**tig – Trigger factor, Bacillus subtilis**

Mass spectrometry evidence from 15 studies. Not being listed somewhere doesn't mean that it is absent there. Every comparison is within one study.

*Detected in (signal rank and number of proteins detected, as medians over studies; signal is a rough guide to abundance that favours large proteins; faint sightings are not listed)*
* pellicle biofilm | no. 11 of 2500 (1 study)
* cultured cells | no. 30 of 1600 (9 studies, middle half 18 to 33)
* spores and germinating cells | no. 30 of 1500 (1 study)
* spores | no. 44 of 1500 (2 studies, 34 to 53)

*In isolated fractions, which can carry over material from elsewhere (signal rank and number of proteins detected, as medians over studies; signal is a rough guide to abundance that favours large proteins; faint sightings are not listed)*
* cultured cells, soluble fraction | no. 22 of 1700 (1 study)
* cultured cells, cytosol | no. 18 of 930 (2 studies, 13 to 22)

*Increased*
* ymcA deletion vs wild type, late exponential phase, in Bacillus subtilis 168 cells grown in LB: 2.7× (n=4)

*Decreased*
* 1 mM diamide for 1 h vs untreated control, in cytosolic proteins of Bacillus subtilis 168 trp+ grown in Belitsky minimal medium: 1.6× (n=3)
* transition phase vs late exponential phase, ymcA deletion, in Bacillus subtilis 168 cells grown in LB: 1.9× (n=4)
* transition phase vs late exponential phase, (p)ppGpp0 mutant, in Bacillus subtilis 168 cells grown in LB: 1.5× (n=4)